Title: Pseudomonas putida PP_3957 (Choline/carnitine/betaine transporter family protein) [Q88FX0]

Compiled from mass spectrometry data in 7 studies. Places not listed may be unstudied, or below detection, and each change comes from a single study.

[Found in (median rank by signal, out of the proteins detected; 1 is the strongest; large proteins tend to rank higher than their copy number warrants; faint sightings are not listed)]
* cultured cells	no. 780 of 1800 (7 studies, 400 to 1200)

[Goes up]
* glucose with acetate vs glucose alone — Pseudomonas putida KT2440 wild-type strain cultures — 2.2-fold (n=3)

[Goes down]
* acetate-evolved clone vs parental strain, both grown in 100 mM acetate — genome-reduced Pseudomonas putida KT2440 SEM1.4 cells grown on acetate minimal medium — 2.2-fold (n=4)